== Homo sapiens Solute carrier family 41 member 3 (SLC41A3) ==

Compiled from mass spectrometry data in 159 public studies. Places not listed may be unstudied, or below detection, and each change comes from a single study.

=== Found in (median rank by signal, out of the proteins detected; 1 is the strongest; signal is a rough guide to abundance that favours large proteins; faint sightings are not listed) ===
  NCI-H660 cells [rank 2200 of 9500 (1 study)]
  type 2 skeletal muscle fibers [rank 1100 of 1900 (1 study)]
  dentate gyrus [rank 1900 of 4900 (1 study)]
  differentiated neural progenitor cells [rank 2100 of 5900 (1 study)]
  skin tumor [rank 2300 of 6500 (1 study)]
  cerebellum [rank 1800 of 3700 (3 studies, 1600 to 1800)]
  iPSC-derived astrocytes [rank 2400 of 6800 (3 studies, 1800 to 4900)]
  articular chondrocytes [rank 2600 of 7200 (1 study)]
  hepatic stellate cells [rank 2600 of 6400 (1 study)]
  cerebral organoids [rank 2800 of 7200 (2 studies, 2300 to 3300)]
  thoracic aorta [rank 2700 of 6800 (1 study)]
  Purkinje cells [rank 2100 of 3400 (1 study)]
  temporal cortex [rank 2700 of 5300 (1 study)]
  iPSC-derived cortical neurons [rank 2600 of 4600 (1 study)]
  brainstem [rank 2400 of 4000 (1 study)]
  jejunal enterocytes [rank 3000 of 6200 (1 study)]
  jejunal enteroids [rank 3300 of 6700 (1 study)]
  left ventricle [rank 3300 of 6700 (2 studies, 1800 to 4800)]
  intestinal organoid monolayers (Homo sapiens with microbial community) [rank 3300 of 6300 (1 study)]
  craniopharyngioma [rank 2500 of 3600 (1 study)]
  entorhinal cortex [rank 2900 of 4800 (1 study)]
  Calu-3 cells [rank 3600 of 7400 (2 studies, 3500 to 3700)]
  cerebral cortex [rank 3100 of 5500 (3 studies, 2400 to 4200)]
  peripheral blood mononuclear cells [rank 3500 of 6600 (1 study)]
  HFF-1 cells (Homo sapiens with Human betaherpesvirus 5) [rank 3000 of 5100 (1 study)]
  skeletal muscle [rank 2800 of 4200 (5 studies, 1700 to 3400)]
  hippocampus [rank 3200 of 5300 (1 study)]
  LNCaP cells [rank 4100 of 8800 (1 study)]
  cortical organoids [rank 3000 of 4800 (1 study)]
  Calu-3 cells (Homo sapiens with Severe acute respiratory syndrome coronavirus 2) [rank 3800 of 7400 (3 studies, 1100 to 3800)]
  pancreatic islets [rank 3700 of 6900 (1 study)]
  perirhinal cortex [rank 3100 of 4900 (1 study)]
  CD4+ T cells [rank 3900 of 7700 (1 study)]
  germinal vesicle oocytes [rank 3500 of 6000 (1 study)]
  fibroblasts [rank 3600 of 6200 (2 studies, 3100 to 4000)]
  prefrontal cortex [rank 4200 of 8500 (1 study)]
  2-cell embryo [rank 3600 of 6100 (1 study)]
  COR-L24 cells [rank 4200 of 8500 (1 study)]
  HFF-1 cells [rank 3400 of 5400 (1 study)]
  HEK293T cells [rank 4100 of 7900 (2 studies, 3700 to 4600)]
  CA1 region of hippocampus [rank 3400 of 5300 (1 study)]
  telencephalic organoids [rank 3600 of 5900 (1 study)]
  PC-3 cells [rank 4500 of 9000 (1 study)]
  jejunal mucosa [rank 3800 of 6400 (1 study)]
  leukemic stem/progenitor cells [rank 4200 of 7800 (1 study)]
  exocrine pancreas [rank 3600 of 5800 (2 studies, 2900 to 4300)]
  LS1034 cells [rank 4200 of 7900 (1 study)]
  Caco-2 cells [rank 3800 of 6300 (2 studies, 2900 to 4600)]
  SaOS-2 cells [rank 4000 of 7000 (1 study)]
  liver sinusoidal endothelial cells [rank 4000 of 6800 (1 study)]
  myocardium [rank 3800 of 6000 (1 study)]
  HepG2 cells [rank 4100 of 6900 (6 studies, 2800 to 6500)]
  cultured cancer cells [rank 4500 of 8300 (1 study)]
  Hs 578T cells [rank 3700 of 5800 (1 study)]
  HEK293 cells [rank 4400 of 7900 (8 studies, middle half 3700 to 5600)]
  synovial fibroblasts [rank 3800 of 6000 (1 study)]
  BE(2)-C cells [rank 4300 of 7400 (1 study)]
  neural progenitor cells [rank 3800 of 5700 (1 study)]
  iPSC-derived neurons [rank 4200 of 6900 (3 studies, 2800 to 4200)]
  Jurkat cells [rank 4500 of 7500 (1 study)]
  iPSC-derived midbrain dopaminergic neurons [rank 4300 of 6800 (2 studies, 3900 to 4600)]
  induced neurons [rank 4900 of 8700 (2 studies, 4600 to 5100)]
  heart left ventricle [rank 4300 of 6800 (2 studies, 2900 to 5700)]
  proximal tubular epithelial cells [rank 4200 of 6400 (1 study)]
  mobilized peripheral blood CD34+ cells [rank 4800 of 8300 (1 study)]
  OVCAR-3 cells [rank 4600 of 7300 (1 study)]
  AML cells [rank 4100 of 6000 (1 study)]
  MDA-MB-231 cells [rank 5200 of 9400 (3 studies, 4600 to 5700)]
  iPSC-derived dopaminergic neurons [rank 5000 of 8800 (1 study)]
  valve interstitial cells [rank 4700 of 7600 (1 study)]
  H441 cells [rank 4700 of 7600 (1 study)]
  iPSC-derived astrocytes (Homo sapiens with JC polyomavirus) [rank 4700 of 7600 (1 study)]
  lentoid bodies [rank 5000 of 8700 (1 study)]
  iPSC-derived neural cells [rank 4900 of 8300 (1 study)]
  Caco-2 cells (Homo sapiens with Severe acute respiratory syndrome coronavirus 2) [rank 4700 of 7400 (1 study)]
  iPSC-derived neuronal cells [rank 4800 of 7600 (1 study)]
  OV231 cells [rank 4600 of 7200 (1 study)]
  SH-SY5Y cells [rank 4800 of 7500 (3 studies, 3000 to 6400)]
  ARPE-19 cells [rank 5100 of 8300 (1 study)]
  MV4-11 cells [rank 4800 of 7400 (1 study)]
  HT-1080 cells [rank 5100 of 8200 (1 study)]
  hippocampal graft (Homo sapiens with Mus musculus) [rank 4900 of 7600 (1 study)]
  SU.86.86 cells [rank 5000 of 7900 (1 study)]
  TT cells [rank 5100 of 8100 (1 study)]
  SK-MEL-28 cells [rank 6000 of 11000 (1 study)]
  induced pluripotent stem cells [rank 5200 of 7800 (2 studies, 4900 to 5400)]
  embryonic stem cells [rank 5000 of 7200 (1 study)]
  PSN1 cells [rank 5600 of 8900 (1 study)]
  SK-N-BE(2) cells [rank 5100 of 7600 (1 study)]
  T-REx-293 cells [rank 5600 of 8900 (1 study)]
  MIA PaCa-2 cells [rank 5500 of 8600 (1 study)]
  KYSE-270 cells [rank 5500 of 8300 (1 study)]
  iPSC-derived retinal pigment epithelium [rank 5200 of 7600 (1 study)]
  HT-29 cells [rank 5800 of 9100 (3 studies, 1600 to 6100)]
  iPSC-derived cardiomyocytes [rank 6400 of 11000 (1 study)]
  MDA-MB-468 cells [rank 6300 of 11000 (1 study)]
  HMy2.C1R cells [rank 5400 of 7700 (1 study)]
  mammary xenograft tumor (Homo sapiens with Mus musculus) [rank 5600 of 8300 (1 study)]
  Merkel cell carcinoma xenograft tumor (Homo sapiens with Mus musculus) [rank 6500 of 11000 (1 study)]
  foreskin fibroblasts [rank 6000 of 9000 (1 study)]
  SW1463 cells [rank 5900 of 8600 (1 study)]
  head and neck squamous cell carcinoma tumor [rank 6300 of 9200 (1 study)]
  kidney tubular epithelial cells [rank 6300 of 9200 (1 study)]
  1321N1 cells [rank 7100 of 11000 (1 study)]
  HCT116 cells [rank 7400 of 11000 (1 study)]

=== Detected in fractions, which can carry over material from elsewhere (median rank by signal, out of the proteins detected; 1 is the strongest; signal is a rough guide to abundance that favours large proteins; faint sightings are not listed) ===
  ARPE-19 cells, late endosomes [rank 580 of 2400 (1 study)]
  ARPE-19 cells, early endosomes [rank 760 of 2600 (1 study)]
  cerebral cortex, microvessels [rank 1800 of 6100 (1 study)]

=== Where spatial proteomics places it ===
  endoplasmic reticulum (UniProt gives mitochondrion) [Flp-In 293 cells, HEK293 cells, iNeurons]
  plasma membrane (UniProt gives mitochondrion) [MRC-5 cells, fibroblasts]

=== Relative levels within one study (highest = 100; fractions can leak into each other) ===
  central nervous system cancer cell lines 100, thyroid cancer cells 96, upper aerodigestive tract cancer cell lines 79, pancreas cancer cell lines 74, down to autonomic ganglia cancer cell lines 22
  COR-L24 cells 100, TT cells 52, SU.86.86 cells 51, KYSE-270 cells 38
  fractions of HEK293T cells: REEP5-positive ER membrane vesicles 100, microsomes 13, whole 8
  fractions of HEK293T cells: SEC61b-positive ER membrane vesicles 100, microsomes 33, whole 18

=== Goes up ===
  riboflavin-deficient vs 1 µM riboflavin medium, 144 h, in human A375 melanoma cells: 1.7-fold (n=5)
  alpha variant SARS-CoV-2 (7 days) vs not infected, in human Calu-3 lung adenocarcinoma cells: 1.5-fold (n=3)
  cortical organoids (IDMA medium) vs undifferentiated iPSCs, in 10-week cortical organoids differentiated from human induced pluripotent stem cells vs human induced pluripotent stem cells (UCLiOO017-A-1 line): quantified only in IDMA organoid (n=3)
  cortical organoids (BrainPhys medium) vs undifferentiated iPSCs, in 10-week cortical organoids differentiated from human induced pluripotent stem cells vs human induced pluripotent stem cells (UCLiOO017-A-1 line): quantified only in BrainPhys organoid (n=3)
  14 days of differentiation (PBS) vs undifferentiated, in human neural stem cells differentiated in culture for 14 days vs human neural stem cells in culture: quantified only in PBS (n=3)
  embryoid body differentiation vs undifferentiated stem cells, in embryoid bodies differentiated from human H9 embryonic stem cells vs human H9 embryonic stem cells: 1.4-fold (n=3)
  embryoid body differentiation vs undifferentiated stem cells, in embryoid bodies differentiated from human HS980 embryonic stem cells vs human HS980 embryonic stem cells: 2.3-fold (n=3)
  HSV-1 infection 72 h vs 0 h, in human gingival fibroblasts cultured in vitro: 1.6-fold (n=3)
  gefitinib-resistant HCC827/GR vs parental HCC827, in human HCC827 lung adenocarcinoma cells: 1.9-fold (n=3)
  CB039 (24 h) vs DMSO, in human HCT-116 colon cancer cells: 2.1-fold (n=4)
  CB093 (24 h) vs DMSO, in human HCT-116 colon cancer cells: 1.9-fold (n=4)
  chronic heat stress 39 °C for 1 day vs 37 °C, wild type, in human HEK293T cells: 1.6-fold (n=3)
  chronic heat stress 39 °C for 4 days vs 37 °C, wild type, in human HEK293T cells: 2.1-fold (n=3)
  chronic heat stress 39 °C for 4 days vs 37 °C, Hsp90α knockout, in human HEK293T cells: 2.3-fold (n=3)
  chronic heat stress 39 °C for 4 days vs 37 °C, Hsp90β knockout, in human HEK293T cells: 2.6-fold (n=3)
  DMAC1 knockout vs wild type, in human HEK293T cells: 1.7-fold (n=3)
  narciclasine (24 h) vs DMSO, in human HMC3 microglial cells: 1.6-fold (n=3)
  Torin2 (24 h) vs DMSO, in human HMC3 microglial cells: 1.6-fold (n=3)
  induced hepatocytes vs iPSCs, both control, in induced hepatocytes differentiated from human iPSCs in culture vs human induced pluripotent stem cells: quantified only in iHep control (n=5)
  day 2 vs day 0 of neuronal differentiation, in H9 human embryonic stem cells differentiating into induced neurons by NGN2 induction: 1.3-fold (n=2)
  day 4 vs day 0 of neuronal differentiation, in H9 human embryonic stem cells differentiating into induced neurons by NGN2 induction: 1.4-fold (n=2)
  day 6 vs day 0 of neuronal differentiation, in H9 human embryonic stem cells differentiating into induced neurons by NGN2 induction: 1.7-fold (n=2)
  day 8 vs day 0 of neuronal differentiation, in H9 human embryonic stem cells differentiating into induced neurons by NGN2 induction: 2.4-fold (n=2); this study has 4 more such comparisons
  day 7 of neuronal induction vs undifferentiated iPSCs, in human iPSC-derived cells carrying doxycycline-inducible NGN2, cultured feeder-free: 2.2-fold (n=3)
  day 14 of neuronal induction vs undifferentiated iPSCs, in human iPSC-derived cells carrying doxycycline-inducible NGN2, cultured feeder-free: 3-fold (n=3)
  day 17 of differentiation vs day 0, in human induced pluripotent stem cells differentiated into keratinocytes in culture: 3.3-fold (n=5)
  day 3 of neuronal differentiation vs undifferentiated iPSCs, in human KOLF2.1J iPSCs differentiated into neurons in culture: 1.6-fold (n=5)
  day 7 of neuronal differentiation vs undifferentiated iPSCs, in human KOLF2.1J iPSCs differentiated into neurons in culture: 3.6-fold (n=5)
  day 10 of neuronal differentiation vs undifferentiated iPSCs, in human KOLF2.1J iPSCs differentiated into neurons in culture: 2.7-fold (n=5)
  day 14 of neuronal differentiation vs undifferentiated iPSCs, in human KOLF2.1J iPSCs differentiated into neurons in culture: 3.2-fold (n=5); this study has 2 more such comparisons
  day 4 of differentiation vs day 0 iPSCs, in human Ff-I01 iPSCs differentiated into hepatocyte-like cells in 2D culture: 2.4-fold (n=2)
  day 7 of differentiation vs day 0 iPSCs, in human Ff-I01 iPSCs differentiated into hepatocyte-like cells in 2D culture: 3-fold (n=3)
  day 9 of differentiation vs day 0 iPSCs, in human Ff-I01 iPSCs differentiated into hepatocyte-like cells in 2D culture: 3.7-fold (n=3)
  day 11 of differentiation vs day 0 iPSCs, in human Ff-I01 iPSCs differentiated into hepatocyte-like cells in 2D culture: 4-fold (n=3); this study has 3 more such comparisons
  differentiation day 1 (24 h) vs proliferating myoblasts (day -1), in immortalized human KM155C25 skeletal muscle satellite cells: 1.3-fold (n=3)
  differentiation day 2 (48 h) vs proliferating myoblasts (day -1), in immortalized human KM155C25 skeletal muscle satellite cells: 1.4-fold (n=3)
  differentiation day 3 (72 h) vs proliferating myoblasts (day -1), in immortalized human KM155C25 skeletal muscle satellite cells: 1.6-fold (n=3)
  differentiation day 4 (96 h) vs proliferating myoblasts (day -1), in immortalized human KM155C25 skeletal muscle satellite cells: 1.8-fold (n=3)
  day 15 of differentiation vs day 0, wild type, in human LUHMES cells differentiated towards neurons in culture: 1.8-fold (n=3)
  M1 polarization (LPS + IFN-gamma) vs M2 polarization (IL-4 + IL-13), in in vitro polarized macrophages derived from blood monocytes of healthy donors: quantified only in M1 macrophages (n=3)
  500 nM brequinar (7 days) vs DMSO, in human PaTu-8902 pancreatic cancer cells: 1.3-fold (n=3)
  differentiated vs undifferentiated, wild type, in human SH-SY5Y neuroblastoma cells: 4.6-fold (n=3)
  differentiation for 10 days vs undifferentiated, wild type, in human SH-SY5Y neuroblastoma cells: 2.5-fold (n=3)

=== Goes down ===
  22Rv1 prostate cancer cells vs benign RWPE-1 cells, both in MEM, in human 22Rv1 prostate cancer cells vs human RWPE-1 benign prostate epithelial cells: 2.1-fold (n=3)
  Torin vs DMSO, in cultured human cells (FamC set): 1.4-fold (n=4)
  HNF4A DNA-binding domain deletion vs wild type, at day 16, in immature hepatocytes (day 16 of differentiation) derived from human embryonic stem cells: 1.6-fold (n=4)
  25 µM mitragynine (24 h) vs DMSO vehicle, in human HT-29 colorectal adenocarcinoma cells: 3.7-fold (n=5)
  50 µM mitragynine (24 h) vs DMSO vehicle, in human HT-29 colorectal adenocarcinoma cells: 2.3-fold (n=5)
  iPSC 201B7 vs parental dermal fibroblasts, in human induced pluripotent stem cells 201B7 vs human dermal fibroblasts HDF1388 in culture: 2.6-fold (n=3)
  passage 0 vs day 17 of differentiation, in human induced pluripotent stem cells differentiated into keratinocytes in culture: 1.7-fold (n=5)
  CDS2 knockout vs control sgRNA, in human K562 leukemia cells: 2.2-fold (n=4)
  doxycycline-induced CDS2 knockout vs DMSO vehicle, in human OMM2.5 uveal melanoma cells expressing Cas9 with a doxycycline-inducible CDS2 sgRNA: 1.4-fold (n=3)
  48 h after enzymatic dissociation vs undissociated monolayer, in human induced pluripotent stem cell-derived retinal pigment epithelium monolayers: 1.3-fold (n=3)
  500 nM decitabine vs untreated, in human SKOV3-IP1 ovarian cancer cells: 2.4-fold (n=3)
  reconditioning with whole blood vs decellularized, in tissue-engineered human veins: 1.6-fold (n=15)

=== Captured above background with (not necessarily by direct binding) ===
  x-alk-IAA probe with UV vs DMSO vehicle, in neutravidin pull-downs of clicked probe-labeled proteins from human epithelial cancer cells: quantified only in x-alk-IAA UV (n=4)
  x-alk-IAA probe with UV vs without UV, in neutravidin pull-downs of clicked probe-labeled proteins from human epithelial cancer cells: quantified only in x-alk-IAA UV (n=4)
  E273T envelope pull-down vs control pull-down, in anti-FLAG pull-downs from human Huh7 cells expressing FLAG-tagged dengue virus envelope protein: quantified only in Huh7 E273T (n=3)
  673A-Ald probe pull-down vs DMSO no-probe control, in streptavidin pull-downs from human cells with doxycycline-induced NRAS Q61R expression after 14 days of senescence induction: quantified only in 673A-Ald probe (n=4)
  probe 2 vs Navtemadlin alone without probe, in streptavidin-enriched proteins from human SJSA-1 cells photo-crosslinked with clickable probes: quantified only in Probe 2 (n=4)
  OB-b3 probe (1 µM) vs null probe (20 µM), in biotin-azide Neutravidin pull-downs of photo-crosslinked probe-labelled proteins from human SJSA-1 cells: quantified only in OB-b3 probe (n=4)
  OB-b3 probe vs parent compound OB-b alone, in streptavidin-type (NeutrAvidin) enrichment of probe-labelled proteins from human SJSA-1 cells: quantified only in probe (n=4)

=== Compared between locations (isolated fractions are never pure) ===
  density fraction 7 (mitochondria-enriched EVs) vs fraction 4 (endo-lysosomal-enriched EVs), in extracellular vesicles isolated by density gradient from postmortem brain tissue of individuals with Alzheimer's disease: 1.7-fold higher (n=8)
  membrane/organelle fraction vs cytosol, resting cells, in Homo sapiens CD4+ T cells: 2.3-fold higher (n=3)
  isolated cerebral vessels vs bulk cortical tissue, in cortical brain tissue of healthy adult humans: 8.9-fold higher (n=4)
  nucleus vs cytosol, in human neural stem cells: 1.8-fold higher (n=4)

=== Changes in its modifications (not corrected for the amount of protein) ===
  S13 phosphorylation (Q96GZ6): 10% serum (10 min) vs untreated, in human DLD-1 cells: 4-fold higher (n=4)
  S13 phosphorylation (Q96GZ6): 10% serum (10 min) vs untreated, in human HaCaT cells: 4-fold higher (n=4)
  S13 phosphorylation (Q96GZ6): 10% serum (10 min) vs untreated, in human MIA PaCa-2 cells: 2-fold higher (n=4)
  S13 phosphorylation (Q96GZ6): additional 10% serum (10 min) vs untreated, in human SU-DHL-4 cells: 1.6-fold lower (n=4)
  S45 phosphorylation (Q96GZ6): copanlisib (24 h) vs vehicle control (24 h), in human pancreatic ductal adenocarcinoma cells: 2.4-fold lower (n=3)
  S45 phosphorylation (Q96GZ6): copanlisib plus subasumstat (24 h) vs vehicle control (24 h), in human pancreatic ductal adenocarcinoma cells: 2.4-fold lower (n=3)
  S47 phosphorylation (Q96GZ6): DYRK1B-SFB overexpression (doxycycline, 36 h) vs DYRK1B control line, in human RPE1 epithelial cells: 4.1-fold higher (n=2)
  T49 phosphorylation (Q96GZ6): copanlisib plus subasumstat (24 h) vs vehicle control (24 h), in human pancreatic ductal adenocarcinoma cells: 1.9-fold higher (n=3)